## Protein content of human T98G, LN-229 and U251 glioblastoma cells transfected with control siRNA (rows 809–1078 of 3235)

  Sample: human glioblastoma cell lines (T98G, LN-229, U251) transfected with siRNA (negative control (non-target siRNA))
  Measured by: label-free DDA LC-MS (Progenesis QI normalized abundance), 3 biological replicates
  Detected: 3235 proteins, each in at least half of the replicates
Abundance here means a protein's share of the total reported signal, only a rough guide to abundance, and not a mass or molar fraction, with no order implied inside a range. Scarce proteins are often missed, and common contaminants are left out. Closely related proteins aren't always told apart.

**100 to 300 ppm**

  ABCC1
  ABHD10
  ACAA1
  ACAT2
  ACIN1
  ACO1
  ACTL6A
  AFG3L2
  AHSA1
  AIMP1
  AK3
  AKR1C2
  ALDH3A2
  ALYREF
  ANP32B
  ANXA11
  ANXA7
  AP2M1
  AP2S1
  ARHGAP1
  ARPC1A
  ATAD3A
  ATP5ME
  ATP6V0D1
  BCAP31
  BCLAF1
  BLVRB
  BOP1
  CAD
  CASP1
  CD109
  CD59
  CDC5L
  CHCHD3
  CISD2
  CKB
  CMAS
  CNN3
  COPS4
  COPS6
  COX5B
  CPNE3
  CTBP1
  CTPS1
  CYFIP1
  DAD1
  DARS2
  DCTN1
  DCTN2
  DDX39A
  DNAJA1
  DNAJA3
  DNAJC3
  DNAJC8
  DNM2
  DYNC1I2
  DYNC1LI1
  DYNC1LI2
  EFHD2
  EIF2A
  EIF3H
  EMD
  EPDR1
  EPHA2/EPHB4
  ESD
  EWSR1
  EZR
  FAF2
  FLOT2
  FUBP3
  G3BP2
  GGH
  GLB1
  GLO1
  GLRX3
  GNAI3
  GOT1
  GPC1
  GPS1
  GRSF1
  H3-3A
  HDAC1
  HDGF
  HEXA
  HK2
  HLA-DRA/HLA-DQA2
  HPRT1
  HSDL2
  ICAM1
  IDH3B
  IGF2BP2
  ISG15
  ISOC1
  ITGA5
  KRT8
  LACTB
  LRP1
  MARS1
  MCCC2
  ME2
  METAP1
  MME
  MPZL2
  MRPL37
  MRPL45
  MTCH2
  MTDH
  MYH10
  MYLK
  NACA
  NCBP1
  NCLN
  NMT1
  NNMT
  NPC2
  NPTN
  NRAS
  NSUN2
  NUDC
  NUDT5
  NUP133
  NUP98
  OS9/PTP4A1
  OTUB1
  PACSIN2
  PAK2
  PALLD
  PDCD6
  PDGFRB/FLT1
  PGP
  PGRMC1
  PICALM
  PIGT
  PITPNB/PITPNA
  PITRM1
  PLD3
  POGLUT3
  PPA2
  PPIC
  PPP2CA
  PRMT5
  PRPF40A
  PRPF6
  PSAP
  PSMB3
  PSMB4
  PSMB5
  PSMB7
  PSMB8
  PSMD14
  PSMD3
  PSPC1
  PTK7
  RAB10
  RAB13
  RAB14
  RAB6A
  RAE1
  RANBP1
  RBBP7
  RBM25
  RBMX
  RFTN1
  RHOG
  RNPEP
  RPL13
  RPL15
  RPL21
  RPL23
  RPL26
  RPL38
  RPL6
  RPLP1
  RPS23
  RPS26
  RPS6
  RTRAF
  SAE1
  SAFB
  SAP18
  SCAMP3
  SCFD1
  SCRN1
  SEC11A
  SEC13
  SEC24C
  SEC61A1
  SEPTIN11
  SFXN3
  SLC25A24
  SLC38A2
  SLIRP
  SMC1A
  SMC4
  SMCHD1
  SNRPE
  SNU13
  SON
  SRP54
  SRP68
  SRP72
  SRRM2
  SRSF5
  STAT3
  STMN1
  SUCLA2
  SUCLG2
  SURF4
  TAF15
  TBL1XR1
  TCERG1
  TECR
  THBS1
  THOC3
  THRAP3
  TIMM44
  TIMM50
  TM9SF2
  TM9SF3
  TM9SF4
  TMPO
  TPM4/TPM2
  TRA2A
  TRIM25
  TRMT10C
  TTLL12
  TUBA1C
  TUBA4A
  TUBB6
  TWF1
  TWF2
  TXLNA
  UBE2I
  UBE2K
  UBE2L3
  UCHL5
  VAMP3
  WDR77
  YWHAH
  ZC3HAV1

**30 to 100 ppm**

  ARF4
  ARL6IP5
  AVL9
  CERS2
  CNPY2
  EDC4
  EIF4E
  ETHE1
  GSTK1
  HEBP1
  KPNA4
  M6PR
  MAVS
  NT5DC2
  PMPCA
  PNN
  PSMB9
  PSME3
  RAB21
  RBM3
  RPL17
  RPL24
  RPS27
  RPS28
  SARNP
  SF3B6
  SYNPO
  TIAL1
  UFD1
  USP14